## LOC100800463, Ribosomal protein L35A, Glycine max

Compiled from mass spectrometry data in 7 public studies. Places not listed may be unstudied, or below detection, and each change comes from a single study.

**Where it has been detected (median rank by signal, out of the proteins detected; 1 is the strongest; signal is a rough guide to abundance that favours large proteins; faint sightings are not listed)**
* seed; rank 380 of 3500 (1 study)
* alternative protein food; rank 590 of 4300 (1 study)
* root; rank 810 of 5500 (1 study)
* miso (microbial community with Glycine max); rank 560 of 1200 (1 study)
* radicle; rank 970 of 3100 (1 study)
* leaf; rank 1300 of 4500 (2 studies, 620 to 2000)